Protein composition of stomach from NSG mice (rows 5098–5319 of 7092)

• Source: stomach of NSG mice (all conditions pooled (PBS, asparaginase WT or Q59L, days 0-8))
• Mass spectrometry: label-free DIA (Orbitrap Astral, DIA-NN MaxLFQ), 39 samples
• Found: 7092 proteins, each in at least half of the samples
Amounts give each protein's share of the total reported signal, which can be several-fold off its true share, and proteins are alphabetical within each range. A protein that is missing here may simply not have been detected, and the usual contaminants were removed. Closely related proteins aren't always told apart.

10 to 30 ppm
• 9330159F19Rik (RIKEN cDNA 9330159F19 gene)
• Abca2 (ATP-binding cassette sub-family A member 2)
• Abca8b (ABC-type organic anion transporter ABCA8B)
• Abcc10 (ATP-binding cassette sub-family C member 10)
• Abhd4 ((Lyso)-N-acylphosphatidylethanolamine lipase)
• Acsl4 (Long-chain-fatty-acid--CoA ligase 4)
• Adap1 (ArfGAP with dual PH domains 1)
• Adat3 (Probable inactive tRNA-specific adenosine deaminase-like protein 3)
• Agt (Angiotensinogen)
• Akt3 (RAC-gamma serine/threonine-protein kinase)
• Alpl (Alkaline phosphatase, tissue-nonspecific isozyme)
• Anapc5 (Anaphase-promoting complex subunit 5)
• Ap4e1 (AP-4 complex subunit epsilon-1)
• Arhgap10 (Rho GTPase-activating protein 10)
• Arhgap21 (Rho GTPase-activating protein 21)
• Arhgap42 (Rho GTPase-activating protein 42)
• Arhgef10l (Rho guanine nucleotide exchange factor 10-like protein)
• Arl6ip4 (ADP-ribosylation factor-like protein 6-interacting protein 4)
• Arsb (Arylsulfatase B)
• Atg9a (Autophagy-related protein 9A)
• Atp6v0a4 (V-type proton ATPase 116 kDa subunit a 4)
• Bms1 (BMS1 homolog, ribosome assembly protein (Yeast))
• Brap (BRCA1-associated protein)
• Brd2 (Bromodomain-containing protein 2)
• Btnl9 (Butyrophilin-like protein 9)
• C1qa (Complement C1q subcomponent subunit A)
• C1s1 (Complement C1s-1 subcomponent)
• C2cd2 (C2 domain-containing protein 2)
• C4bpa (C4b-binding protein)
• Camsap1 (Calmodulin-regulated spectrin-associated protein 1)
• Capns2 (Calpain small subunit 2)
• Ccdc43 (Coiled-coil domain-containing protein 43)
• Cdc123 (Translation initiation factor eIF2 assembly protein)
• Cdc26 (Anaphase-promoting complex subunit CDC26)
• Cdc40 (Pre-mRNA-processing factor 17)
• Cdk13 (Cyclin-dependent kinase 13)
• Celf1 (CUGBP Elav-like family member 1)
• Cggbp1 (CGG triplet repeat-binding protein 1)
• Cic (Protein capicua homolog)
• Cideb (Lipid transferase CIDEB)
• Clec10a (C-type lectin domain family 10 member A)
• Clic3 (Chloride intracellular channel protein 3)
• Cnnm3 (Metal transporter CNNM3)
• Cnot7 (CCR4-NOT transcription complex subunit 7)
• Col6a6 (Collagen alpha-6(VI) chain)
• Cops7b (COP9 signalosome complex subunit 7b)
• Coq3 (Ubiquinone biosynthesis O-methyltransferase, mitochondrial)
• Cpt1b (Carnitine O-palmitoyltransferase 1, muscle isoform)
• Creb1 (Cyclic AMP-responsive element-binding protein 1)
• Ctrl (Chymopasin)
• Cuedc1 (CUE domain-containing protein 1)
• Cyp39a1 (24-hydroxycholesterol 7-alpha-hydroxylase)
• D3Ertd751e (UPF0462 protein C4orf33 homolog)
• Dchs1 (Protocadherin-16)
• Dctpp1 (dCTP pyrophosphatase 1)
• Ddx41 (Probable ATP-dependent RNA helicase DDX41)
• Derpc (Decreased expression in renal and prostate cancer protein)
• Dhps (Deoxyhypusine synthase)
• Dhrs13 (Dehydrogenase/reductase SDR family member 13)
• Dhx37 (DEAH (Asp-Glu-Ala-His) box polypeptide 37)
• Dlg3 (Disks large homolog 3)
• Dmtn (Dematin)
• Dnajc15 (DnaJ homolog subfamily C member 15)
• Dnajc28 (DnaJ homolog subfamily C member 28)
• Dock8 (Dedicator of cytokinesis protein 8)
• Eed (Polycomb protein EED)
• Eepd1 (Endonuclease/exonuclease/phosphatase family domain-containing protein 1)
• Eif4enif1 (Eukaryotic translation initiation factor 4E transporter)
• Elovl4 (Very long chain fatty acid elongase 4)
• Emb (Embigin)
• Epb41l4b (Band 4.1-like protein 4B)
• Erbb3 (Receptor tyrosine-protein kinase erbB-3)
• Erich5 (Glutamate-rich protein 5)
• Exoc6 (Exocyst complex component 6)
• Exosc4 (Exosome complex component RRP41)
• Fads1 (Acyl-CoA (8-3)-desaturase)
• Fam83b (Protein FAM83B)
• Fbxw9 (F-box/WD repeat-containing protein 9)
• Fcgbp (Mucin-2)
• Fgfr1op2 (FGFR1 oncogene partner 2 homolog)
• Fnbp4 (Formin-binding protein 4)
• Fyb1 (FYN-binding protein 1)
• Gatb (Glutamyl-tRNA(Gln) amidotransferase subunit B, mitochondrial)
• Git2 (ARF GTPase-activating protein GIT2)
• Glmn (Glomulin)
• Glrx2 (Glutaredoxin-2, mitochondrial)
• Gna12 (Guanine nucleotide-binding protein subunit alpha-12)
• Gramd2b (GRAM domain-containing protein 2B)
• Gsdma (Gasdermin-A)
• Gsdmc2 (Gasdermin-C2)
• Homer1 (Homer protein homolog 1)
• Homer3 (Homer protein homolog 3)
• Idua (Alpha-L-iduronidase)
• Ifit1 (Antiviral innate immune response effector IFIT1)
• Igsf3 (Immunoglobulin superfamily member 3)
• Insr (Insulin receptor)
• Irf6 (Interferon regulatory factor 6)
• Itpk1 (Inositol-tetrakisphosphate 1-kinase)
• Kbtbd11 (Kelch repeat and BTB domain-containing protein 11)
• Kctd12b (Potassium channel tetramerisation domain containing 12b)
• Kdm2a (Lysine-specific demethylase 2A)
• Kdm3b (Lysine-specific demethylase 3B)
• Kiaa0513 (Uncharacterized protein KIAA0513)
• Ksr1 (Kinase suppressor of Ras 1)
• Larp1b (La ribonucleoprotein 1B)
• Lrrc25 (Leucine-rich repeat-containing protein 25)
• Lrrk1 (Leucine-rich repeat serine/threonine-protein kinase 1)
• Ltf (Lactotransferrin)
• Mab21l4 (Protein mab-21-like 4)
• Map2 (Microtubule-associated protein 2)
• Mars2 (Methionine--tRNA ligase, mitochondrial)
• Max (Protein max)
• Mettl14 (N(6)-adenosine-methyltransferase non-catalytic subunit METTL14)
• Mettl16 (RNA N(6)-adenosine-methyltransferase METTL16)
• Mff (Mitochondrial fission factor)
• Mfsd3 (Major facilitator superfamily domain-containing protein 3)
• Mospd2 (Motile sperm domain-containing protein 2)
• Mterf2 (Transcription termination factor 2, mitochondrial)
• Mtfr1l (Mitochondrial fission regulator 1-like)
• Mtif3 (Translation initiation factor IF-3, mitochondrial)
• Mtmr3 (Phosphatidylinositol-3,5-bisphosphate 3-phosphatase MTMR3)
• Myoc (Myocilin)
• Nab2 (NGFI-A-binding protein 2)
• Ncbp3 (Nuclear cap-binding protein subunit 3)
• Ncoa7 (Nuclear receptor coactivator 7)
• Ndufaf7 (Protein arginine methyltransferase NDUFAF7, mitochondrial)
• Nectin3 (Nectin-3)
• Neo1 (Neogenin)
• Nfkb2 (Nuclear factor NF-kappa-B p100 subunit)
• Nipbl (Nipped-B-like protein)
• Nmd3 (60S ribosomal export protein NMD3)
• Noc2l (Nucleolar complex protein 2 homolog)
• Noc3l (Nucleolar complex protein 3 homolog)
• Nop14 (Nucleolar protein 14)
• Nrf1 (Nuclear respiratory factor 1)
• Nup210 (Nuclear pore membrane glycoprotein 210)
• Pank2 (Pantothenate kinase 2, mitochondrial)
• Pcdh7 (Protocadherin 7)
• Pcmtd2 (Protein-L-isoaspartate O-methyltransferase domain-containing protein 2)
• Pdcd11 (Protein RRP5 homolog)
• Pdcl (Phosducin-like protein)
• Pde1a (Dual specificity calcium/calmodulin-dependent 3',5'-cyclic nucleotide phosphodiesterase 1A)
• Pdgfrb (Platelet-derived growth factor receptor beta)
• Phaf1 (Phagosome assembly factor 1)
• Phf2 (Lysine-specific demethylase PHF2)
• Phka1 (Phosphorylase b kinase regulatory subunit alpha, skeletal muscle isoform)
• Pi4kb (Phosphatidylinositol 4-kinase beta)
• Pik3ca (Phosphatidylinositol 4,5-bisphosphate 3-kinase catalytic subunit alpha isoform)
• Pld1 (Phospholipase D1)
• Pno1 (RNA-binding protein PNO1)
• Pomgnt2 (Protein O-linked-mannose beta-1,4-N-acetylglucosaminyltransferase 2)
• Prkca (Protein kinase C alpha type)
• Prpf38a (Pre-mRNA-splicing factor 38A)
• Prune2 (Protein prune homolog 2)
• Ptges (Prostaglandin E synthase)
• Ptpn2 (Tyrosine-protein phosphatase non-receptor type 2)
• Ptpn3 (Tyrosine-protein phosphatase non-receptor type 3)
• Pum2 (Pumilio homolog 2)
• Pwp2 (Periodic tryptophan protein 2 homolog)
• Q9D937 (Uncharacterized protein C11orf98 homolog)
• Rab8b (Ras-related protein Rab-8B)
• Rabgap1l (Rab GTPase-activating protein 1-like)
• Rapgef1 (CRK SH3-binding GNRP)
• Rasef (Ras and EF-hand domain-containing protein homolog)
• Rasgrp2 (RAS guanyl-releasing protein 2)
• Rb1 (Retinoblastoma-associated protein)
• Rbms2 (RNA-binding motif, single-stranded-interacting protein 2)
• Rel (Proto-oncogene c-Rel)
• Rerg (Ras-related and estrogen-regulated growth inhibitor)
• Rex1bd (Required for excision 1-B domain-containing protein)
• Rnf123 (E3 ubiquitin-protein ligase RNF123)
• Scaf11 (SR-related CTD-associated factor 11)
• Sdc4 (Syndecan-4)
• Sdcbp2 (Syntenin-2)
• Serpina6 (Corticosteroid-binding globulin)
• Sft2d2 (Vesicle transport protein SFT2B)
• Sipa1l3 (Signal-induced proliferation-associated 1-like protein 3)
• Slc25a29 (Mitochondrial basic amino acids transporter)
• Slc25a31 (ADP/ATP translocase 4)
• Slc25a46 (Mitochondrial outer membrane protein SLC25A46)
• Slc30a1 (Proton-coupled zinc antiporter SLC30A1)
• Slc44a1 (Choline transporter-like protein 1)
• Snx13 (Sorting nexin-13)
• Snx8 (Sorting nexin-8)
• Spag7 (Sperm-associated antigen 7)
• Ssbp2 (Single-stranded DNA-binding protein 2)
• Sspn (Sarcospan)
• St3gal6 (Type 2 lactosamine alpha-2,3-sialyltransferase)
• Stac2 (SH3 and cysteine-rich domain-containing protein 2)
• Stat2 (Signal transducer and activator of transcription 2)
• Ston1 (Stonin-1)
• Stx16 (Syntaxin-16)
• Tbcc (Tubulin-specific chaperone C)
• Tbce (Tubulin-specific chaperone E)
• Tbk1 (Serine/threonine-protein kinase TBK1)
• Thap4 (Peroxynitrite isomerase THAP4)
• Tmed8 (Protein TMED8)
• Tnrc6b (Trinucleotide repeat-containing gene 6B protein)
• Traf7 (E3 ubiquitin-protein ligase TRAF7)
• Trim33 (E3 ubiquitin-protein ligase TRIM33)
• Tsr1 (Pre-rRNA-processing protein TSR1 homolog)
• Ttc19 (Tetratricopeptide repeat protein 19, mitochondrial)
• Tubgcp2 (Gamma-tubulin complex component 2)
• Txndc9 (Thioredoxin domain-containing protein 9)
• Ubr5 (E3 ubiquitin-protein ligase UBR5)
• Ubtd1 (Ubiquitin domain-containing protein 1)
• Vgf (Neurosecretory protein VGF)
• Vipas39 (Spermatogenesis-defective protein 39 homolog)
• Vma22 (Vacuolar ATPase assembly protein VMA22)
• Vrk1 (Serine/threonine-protein kinase VRK1)
• Washc1 (WASH complex subunit 1)
• Wdr20 (WD repeat-containing protein 20)
• Wdr3 (WD repeat-containing protein 3)
• Wdr43 (WD repeat-containing protein 43)
• Wdr47 (WD repeat-containing protein 47)
• Wdsub1 (WD repeat, SAM and U-box domain-containing protein 1)
• Wipf1 (WAS/WASL-interacting protein family member 1)
• Wrnip1 (ATPase WRNIP1)
• Wtap (Pre-mRNA-splicing regulator WTAP)
• Zc2hc1a (Zinc finger C2HC domain-containing protein 1A)
• Zfyve1 (Zinc finger FYVE domain-containing protein 1)
• Zmynd11 (Zinc finger MYND domain-containing protein 11)